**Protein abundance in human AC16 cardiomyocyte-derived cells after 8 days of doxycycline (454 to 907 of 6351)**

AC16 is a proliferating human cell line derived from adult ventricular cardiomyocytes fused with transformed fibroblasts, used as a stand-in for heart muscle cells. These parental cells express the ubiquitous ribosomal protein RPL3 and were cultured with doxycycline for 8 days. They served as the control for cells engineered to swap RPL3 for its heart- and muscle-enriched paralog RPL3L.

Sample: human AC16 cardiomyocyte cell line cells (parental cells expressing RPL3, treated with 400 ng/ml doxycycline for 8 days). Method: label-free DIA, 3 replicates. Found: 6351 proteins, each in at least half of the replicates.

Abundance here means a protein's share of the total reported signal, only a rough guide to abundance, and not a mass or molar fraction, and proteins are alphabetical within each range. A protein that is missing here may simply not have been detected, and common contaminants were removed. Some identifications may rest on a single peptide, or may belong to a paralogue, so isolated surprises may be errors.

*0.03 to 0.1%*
- ABCF1
- ACADVL
- ACOT7
- ADRM1
- AK2
- AKR1B1
- ALDOC
- ANP32E
- AP1B1
- AP2M1
- APEX1
- ARPC3
- ATP1A1
- ATP5F1C
- BUB3
- CAD
- CAND1
- CAPRIN1
- CBR1
- CBX3
- CDV3
- CHMP4B
- CKAP4
- COLGALT1
- COMT
- COPA
- COPG1
- CORO1C
- COTL1
- CPNE1
- CS
- CSNK2B
- CSTB
- CTPS1
- CTSB
- CTTN
- CUTA
- DARS1
- DCTN1
- DCTN2
- DDOST
- DDT
- DDX39A
- DDX3X
- DDX6
- DHCR24
- DHX15
- DIABLO
- DLST
- DNAJA1
- DNAJB1
- DPYSL3
- DUT
- ECHS1
- EHD2
- EIF1B
- EIF2S2
- EIF3A
- EIF3C
- EIF3F
- EIF3J
- EIF3L
- EIF3M
- EIF4G1
- EIF5
- ELAVL1
- ELOB
- EMD
- FBL
- FDFT1
- FDPS
- FEN1
- FHIP1B
- FHL2
- FUS
- FXR1
- G3BP1
- GART
- H1-0
- HIBCH
- HINT1
- HLA-A
- HLA-C
- HMGB2
- HMGCS1
- HNRNPF
- HNRNPR
- HSPA4
- HSPH1
- HYOU1
- IDH1
- ILF3
- IMMT
- IPO5
- IQGAP1
- JADE2
- JPT1
- KARS1
- KHSRP
- KLHL42
- LMAN2
- LRPPRC
- LSM3
- MACROH2A1
- MAGOHB
- MAPRE1
- MAT2A
- MATR3
- MCM4
- MCM6
- MCM7
- MGAT1
- MT-ATP6
- MTFMT
- MYDGF
- MYH10
- MYO1C
- NACA
- NAP1L4
- NARS1
- NDUFA4
- NEDD8
- NNMT
- NOP58
- NQO1
- NSDHL
- NUTF2
- OLA1
- P4HA1
- P4HA2
- PAFAH1B1
- PAFAH1B3
- PAK2
- PARP1
- PDLIM1
- PFKL
- PFKP
- PFN2
- PGD
- PGRMC1
- PLEC
- PLOD1
- PPP1CB
- PPP2CA
- PRKDC
- PRMT1
- PRPF19
- PRR11
- PRSS33
- PSAT1
- PSMA3
- PSMA4
- PSMA5
- PSMB1
- PSMB5
- PSMB6
- PSMC1
- PSMD12
- PSME1
- PSME3
- PTMS
- PUF60
- RAB32
- RARS1
- RBBP4
- RBM14
- RBM39
- RCN1
- RECQL
- RPL18A
- RPL36A
- RPS23
- RPS24
- RRM2
- RSL1D1
- RSU1
- RTCB
- SAR1B
- SCP2
- SEC61B
- SEPTIN7
- SF3B3
- SLC16A3
- SMARCA5
- SNRPA
- SNRPA1
- SNRPD2
- SNU13
- SPCS1
- SPTBN1
- SRM
- SRP14
- SRRM2
- STRAP
- STT3A
- SUB1
- TAF15
- TALDO1
- TARS1
- TBCA
- THY1
- TMCO1
- TRIM28
- TXNDC12
- TXNDC5
- TXNL1
- TXNRD1
- UBE2K
- UBE2L3
- UBL5
- UQCRC1
- VDAC1
- YBX3
- YWHAG

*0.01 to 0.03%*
- ACAT1
- ACSL3
- ACTL6A
- ADH5
- ADSS2
- AIFM1
- AK1
- ALDH18A1
- ALDH9A1
- ANP32A
- ANXA7
- AP1G1
- AP4B1
- APRT
- ARCN1
- ARL6IP1
- ARPC1B
- ATIC
- ATP1B3
- ATP5F1D
- ATP5ME
- ATP5MK
- ATP5PD
- BAX
- BLVRB
- BOLA2
- BUB1
- BZW1
- CAPG
- CAPN2
- CAPZA2
- CARHSP1
- CCAR2
- CD59
- CDC37
- CDC42
- CDKN2A
- CHCHD3
- CMPK1
- CNBP
- CNN2
- CNOT1
- COPB2
- COPG2
- COPZ1
- CORO1B
- COX7A2
- CPSF6
- CRTAP
- CSDE1
- CTSD
- DDB1
- DDX1
- DNAJA2
- DNAJC9
- DNMT1
- DTYMK
- DYNC1H1
- DYNC1I2
- DYNLRB1
- EIF1AX
- EIF2A
- EIF2S3
- EIF3B
- EIF3H
- ENSA
- ESYT1
- ETF1
- FARSA
- FARSB
- FERMT2
- FH
- FKBP3
- FSCN1
- FUBP3
- FXR2
- GARS1
- GCLM
- GGA1
- GLOD4
- GLRX3
- GLS
- GLUD1
- GMPS
- GNAI2
- GNB2
- GOT1
- GPX8
- GRB2
- GRPEL1
- GSN
- GSPT1
- GTF2I
- H1-4
- HADHA
- HADHB
- HARS1
- HDAC1
- HK1
- HLA-B
- HNRNPA0
- HNRNPH2
- HNRNPUL2
- HSBP1
- HSD17B4
- ILK
- IPO9
- IREB2
- JPT2
- KIF2A
- KPNA3
- LGALS3
- LRRFIP1
- LSM8
- LTA4H
- LUC7L2
- M6PR
- MAP1B
- MARS1
- MSH6
- MTCH1
- MTPN
- MVP
- MYBBP1A
- NAPA
- NSFL1C
- NUDT21
- NUDT5
- OTUB1
- P3H1
- PABPC4
- PABPN1
- PAIP1
- PAPSS2
- PCMT1
- PDCD6IP
- PDLIM7
- PEA15
- PFDN2
- PGLS
- PGM3
- PGRMC2
- PHF5A
- PITPNB
- PLOD3
- PLP2
- POTEJ
- PPP1CC
- PRDX2
- PSMB2
- PSMB3
- PSMB7
- PSMC4
- PSMC5
- PSMD1
- PSMD11
- PSMD14
- PSMD3
- PSMD4
- RAB13
- RAB1A
- RAB5C
- RAB6A
- RAB8A
- RAD23A
- RALB
- RANBP6
- RANGAP1
- RAP1A
- RBM3
- RBM4
- RCC1
- RCC2
- RNF31
- RNPS1
- RPL36AL
- RPS29
- RRBP1
- RUVBL1
- RUVBL2
- S100A13
- SEC31A
- SEC61G
- SERPINB2
- SERPINB6
- SF1
- SF3B6
- SH3BGRL3
- SH3GL1
- SLC7A5
- SMC4
- SMS
- SND1
- SNRNP200
- SNRPD1
- SNRPE
- SNX3
- SPARC
- SRPRB
- SSR4
- SSRP1
- ST13
- STAT1
- STT3B
- SUGT1
- SYPL1
- TARDBP
- TCEA1
- TK1
- TM9SF3
- TMED10
- TMEM109
- TMOD3
- TMX1
- TMX3
- TOMM22
- TOP1
- TOP2B
- TOR1AIP1
- TP53
- TRAPPC11
- TSN
- TWF2
- TXNDC17
- U2AF1
- U2AF2
- UBAP2L
- UBE2A
- UBE2I
- UBE2M
- UFM1
- UGGT1
- VAMP2
- VAPB
- VARS1
- VPS26A
- VPS35
- XPO1
- YARS1
- ZNF207